Arabidopsis thaliana PBL27, Serine/threonine-protein kinase PBL27

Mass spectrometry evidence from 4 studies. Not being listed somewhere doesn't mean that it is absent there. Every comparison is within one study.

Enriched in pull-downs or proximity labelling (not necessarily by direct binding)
- CASP1-TurboID vs cytosolic TurboID — streptavidin pull-downs from roots of Arabidopsis thaliana seedlings fed biotin — quantified only in CASP1-TurboID (n=3)
- TurboID-YFP-LTI6b pull-down vs no-bait background control, in Col-0 — streptavidin pull-downs from 5-day-old Arabidopsis thaliana whole seedlings — quantified only in Col-0 LTI6b bait (n=3)
- TurboID-ROP6 pull-down vs TurboID-YFP alone, both mock-treated — streptavidin pull-downs from 7-day-old Arabidopsis thaliana seedlings expressing TurboID-Venus-ROP6 vs streptavidin pull-downs from 7-day-old Arabidopsis thaliana seedlings expressing TurboID-YFP — quantified only in ROP6 mock (n=3)

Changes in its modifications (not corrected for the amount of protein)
- S392 phosphorylation (Q1PDV6): phosphate vs phosphate-starved — Arabidopsis thaliana suspension cell cultures — 7.7× higher (n=4)
- S407 phosphorylation (Q1PDV6): phosphate vs phosphate-starved — Arabidopsis thaliana suspension cell cultures — 7.7× higher (n=4)